**Serine protease 42 (Prss42), Mus musculus [Q8VIF2]**

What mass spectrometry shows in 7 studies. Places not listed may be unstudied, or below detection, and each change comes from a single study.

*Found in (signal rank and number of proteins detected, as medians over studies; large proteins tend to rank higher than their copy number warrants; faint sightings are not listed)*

• sperm — #1700 of 4200 (3 studies, 1100 to 2900)
• testis — #3300 of 7200 (2 studies, 2800 to 3800)
• round spermatids — #3900 of 7000 (1 study)

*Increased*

• sorted male germ cells from mouse testis; early diplotene vs late pachytene spermatocytes: 2.6x (n=3)

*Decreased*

• testes of adult mice; Mov10l1 conditional knockout vs littermate control: 2.4x (n=5)